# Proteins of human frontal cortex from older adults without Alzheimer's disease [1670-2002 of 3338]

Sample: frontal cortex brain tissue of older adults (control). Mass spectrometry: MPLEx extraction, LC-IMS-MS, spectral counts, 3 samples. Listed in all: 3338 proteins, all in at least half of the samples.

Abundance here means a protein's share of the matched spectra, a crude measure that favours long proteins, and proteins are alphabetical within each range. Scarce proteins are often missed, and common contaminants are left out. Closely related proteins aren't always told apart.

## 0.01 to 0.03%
AASDHPPT; ABCD3; ACAD9; ACAN; ACBD7; ACSF3; ADAM11; ADAR; ADIRF; ADSS2; AGFG1; AHNAK2; AKAP5; AKR1C1; AP2S1; APEX1.
APOA2; ASPA; ASPHD2; ATP6V1G1; AUH; BAG3; BANF1; BCAT1; BPHL; BPNT1; BRAF; BRK1; Basic leucine zipper and W2 domain-containing protein 1 (BZW1_HUMAN); C11orf68; CADPS2; CALD1.
CAMSAP2; CAPN5; CAPRIN1; CC2D1A; CETN2; CHGA; CHGB; CHMP5; CHMP6; CIRBP; CKAP4; CNKSR2; CNN1; CNPY2; COASY; COL4A1.
COPS5; COQ6; COQ9; COX6A1; CRTAC1; CTPS1; CUL1; DCTN3; DGKZ; DIAPH1; DLGAP1; DNAJB1; DNAJB6; DNPH1; DPP3; DTNA.
ECI1; EIF3B; EIF3M; ELOB; ENAH; EPHX2; EPM2AIP1; ERI3; ETFDH; EXOC2; EXOC3; EXOC5; EXOC7; FBXO41; FN3K; FXYD6.
GALE; GCSH; GGCT; GGH; GIT2; GLIPR2; GNPDA2; GPSM1; GUCY1B1; H1-4; H2AZ2/H2AZ1; HAPLN4; HECTD4; HIGD1A; HINT3; HMGCS1.
Hematological and neurological expressed 1 protein (HN1_HUMAN); HNRNPA0; HNRNPH2; HNRNPLL; HOOK3; IGHM; IPO9; ITGAV; ITPKA; KATNAL1; KPNA3; KPNA4; KYAT1; LAMTOR3; LARS2; LIN7A.
LMNB1; LPP; LRRC8A; LYPLA1; MAN2C1; MAP7D1; MBLAC2; MCAM; MCU; Methyltransferase-like protein 7A (MET7A_HUMAN); MICOS13; MMAB; MOGS; MT-ND4; MTMR1; MTSS1-like protein (MTSSL_HUMAN).
MYADM; MYEF2; MYO1D; NACA; NAD kinase 2, mitochondrial (NAKD2_HUMAN); NDUFA7; NDUFV3; NEDD4L; NIT1; NLN; NOVA1; NQO1; NT5C2; NUDT2; NUDT5; NUTF2.
OCRL; PANK4; PCDH7; PCSK1; PCSK2; PDE12; PDIA4; PFDN1; PGAM5; PHAF1; PHPT1; PLXNA2; PNP; PRCP; PREP; PRPSAP1.
PRRT3; PSMA5; PSMD12; PSMD4; PSMD8; PTK2; PYURF; QARS1; RAB21; RALGAPB; RGN; RHEB; RPL10; RPL18; RPS10; RPS14.
RPS18; RPS3A; RPS6KA2; RSU1; RTCA; RUVBL1; RUVBL2; SAA1; SCAMP1; SCYL1; SEC13; SEC24C; SERPINE2; SERPINF1; SEZ6L2; SF1.
SF3B1; SH2D5; SHANK1; SHMT2; SNPH; SORD; SORT1; SRC; SRGAP2; SRSF7; STAT3; STXBP3; SUOX; SYNGR1; TANC2; TBC1D10B.
TBCE; THOP1; TMED10; TMPO; TNPO3; TPD52L2; TRAPPC10; TRIM28; TSC22D1; TSNAX; TSTD1; TTYH1; TUBB1; UBA6; UBE2K; UBE2V2.
UBE4A; UBXN1; UQCRQ; UROD; VPS11; VPS13C; VPS18; VTA1; WASHC2A; WDR13; WDR17; WD repeat-containing protein 61 (WDR61_HUMAN); XPOT.

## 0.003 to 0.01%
A1BG; ACACA; ACAD8; ADCY2; AHSG; ALDH1B1; ARCN1; ARL2; ARL6IP5; ASAP1; ATP6AP1; BMPR2; CHORDC1; CNTFR; COX7C; CZIB; DAG1; DMD; DNPEP; EIF2S3; EIF3D; ELOC; ENSA.
EXOC6B; FAM171A2; FAM171B; FAM98B; FMOD; GATS-like protein 2 {ECO:0000305} (GATL2_HUMAN); GPC1; GRIN2B; GRM2; GSKIP; HDAC6; HIGD2A; ISOC1; JMJD7; KARS1; KCNMA1; KCTD16; KIF3B; KLC2; LAMB2; LAMTOR1; LRRC73; MAP6D1.
MBOAT7; METAP1; NDUFB6; NENF; NLGN2; NT5C; NUDCD3; NUDT9; PAK2; PDE4D; PEPD; PFDN6; PGBD5; PGM2; PGM3; PLCD3; PLD3; PLXNB2; PNPLA8; PPOX; PRKACB; PRMT5; PTPN5.
PTPRA; PYCR3; RAB5C; RAPGEF4; RNPEP; RO60; RPL7A; S100A13; SCOC; SLC25A1; SLC25A25; SLC32A1; SLC6A7; SPG7; STAT1; TANGO2; TBC1D9B; TECR; TIGAR; TPP2; TSC2; TSG101; TUBA1C.
TXNDC17; UBL4A; UFL1; YKT6.